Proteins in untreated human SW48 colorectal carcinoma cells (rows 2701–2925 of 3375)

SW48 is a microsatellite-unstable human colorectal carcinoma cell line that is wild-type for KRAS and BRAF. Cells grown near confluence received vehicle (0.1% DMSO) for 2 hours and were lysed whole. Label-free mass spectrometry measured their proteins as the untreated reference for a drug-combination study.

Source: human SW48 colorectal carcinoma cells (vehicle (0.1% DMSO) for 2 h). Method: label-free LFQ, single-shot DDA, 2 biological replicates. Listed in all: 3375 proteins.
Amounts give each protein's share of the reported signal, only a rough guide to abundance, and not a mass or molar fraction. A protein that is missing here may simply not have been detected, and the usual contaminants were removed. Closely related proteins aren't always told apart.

Gene	Amount (ppm)
SRSF8	12
CST3	12
MAPRE3	12
NCSTN	12
MED15	12
DBI	12
SIRT1	12
SNAPIN	12
JMJD6	12
RPP30	12
SYTL1	12
DNAAF5	12
RLIG1	12
ATAD1	12
EIF2B4	12
OSBPL8	12
IMP3	12
WDR46	12
NOC3L	12
NHSL3	12
FOSL1	12
EXOSC1	12
RB1	12
UTRN	12
MRPL17	12
CNOT2	12
CNOT10	11
USP47	11
EXOG	11
NDUFS8	11
SENP3	11
RIOX1	11
SLAIN2	11
GNA13	11
ITCH	11
GTF3C2	11
FKBP8	11
CA13	11
ISG15	11
MRPL18	11
BDH2	11
TSSC4	11
ATP6V1D	11
PDIA5	11
SEC11A	11
NVL	11
TRMT5	11
SURF6	11
C12orf57	11
GTF2E1	11
SMYD5	11
DNAJC3	11
MRPS35	11
DECR2	11
THUMPD3	11
SLC1A4	11
BUD23	11
MRTFB	11
LYRM7	11
ZNF330	11
BPNT2	11
SYMPK	11
GTPBP10	11
SMARCAD1	11
GPX4	11
ZC3HAV1L	11
BAZ1B	11
ARHGEF12	11
BUD13	11
NUDT9	11
KIF4A/KIF4B	11
SP1	11
RGS10	11
UBQLN2	11
CD46	11
LZIC	10
MMUT	10
TNFRSF10B	10
CHTF18	10
WDR6	10
MAIP1	10
SH2D4A	10
ASMTL	10
HAX1	10
EXOC8	10
ELP2	10
MAPK14	10
ERI1	10
FLYWCH2	10
SCRN2	10
POLA2	10
MAP4K4	10
NLRX1	10
LAMC2	10
CCNT1	10
MPI	10
PRPF38A	10
SFSWAP	10
CPNE2	9.9
NR2C2AP	9.9
NRF1	9.9
PHLDA2	9.8
GRK2	9.8
RBM7	9.8
HECTD1	9.8
DGKA	9.7
COL6A1	9.7
PPP1R18	9.7
LACTB2	9.7
IMPACT	9.6
SNX8	9.6
SSH3	9.6
SLBP	9.5
STX7	9.5
MED6	9.5
TMF1	9.5
PHIP	9.4
FYCO1	9.4
FBXO22	9.4
ZFP36L2/ZFP36L1	9.3
SLC25A12	9.3
RPP40	9.2
UAP1	9.2
NAA30	9.2
DAG1	9.2
CORO7	9.2
BHLHA15	9.2
RELCH	9.2
CNN3	9.2
ADAM10	9.1
SERPINB8	9.1
TCEAL4	9.1
BMI1/PCGF2	9.1
PHC2	9.1
UAP1L1	9
ANKHD1	9
TSPAN6	9
DPP7	8.9
OCLN	8.9
RRAGC/RRAGD	8.9
SELENOO	8.9
LRATD2	8.8
CDC40	8.8
RABEP2	8.8
WDR55	8.8
DBT	8.8
SPATS2	8.8
ARL6IP4	8.8
RNF220	8.8
TMEM87A	8.8
VPS28	8.8
GSTM4/GSTM1	8.7
PURA	8.7
ISCU	8.7
OTUD4	8.7
HS2ST1	8.6
TSTD1	8.6
LARP4B	8.6
VPS26B	8.6
LRWD1	8.6
AFDN	8.6
ANAPC5	8.6
COG7	8.6
GSKIP	8.6
COX7A2L	8.6
MLKL	8.5
COA4	8.5
PPHLN1	8.5
SCAF11	8.5
NELFB	8.5
MAX	8.5
CCDC97	8.5
KIF2C	8.5
RIC8A	8.5
DNAJC13	8.4
SLC25A10	8.4
ARHGEF5	8.4
GOLPH3	8.4
C11orf54	8.4
NUB1	8.4
AKAP13	8.4
TRIP10	8.4
COA3	8.4
GCFC2	8.3
PTDSS1	8.3
HGS	8.3
CNOT11	8.3
HSPA13	8.3
COG5	8.3
ENOPH1	8.3
MAN2A1	8.3
RANBP9	8.3
MARS2	8.2
ERCC3	8.2
IMP4	8.2
FAM83H	8.2
NMRAL1	8.2
QSOX2	8.1
PCF11	8.1
CYBA	8.1
BIN1	8.1
LGMN	8.1
MPP7	8.1
NADK2	8.1
NDUFA13	8.1
TMEM263	8.1
PVR	8.1
LAMTOR4	8.1
TBC1D9B	8
NIF3L1	8
INPP1	8
KRR1	8
PPIP5K2	8
SMARCB1	7.9
IFRD1	7.9
ECSIT	7.8
USP19	7.8
CORO1A	7.8
LRRC57	7.8
VIRMA	7.8
TEX10	7.7
ERCC6L	7.7
HTT	7.7
TFIP11	7.7
FXN	7.7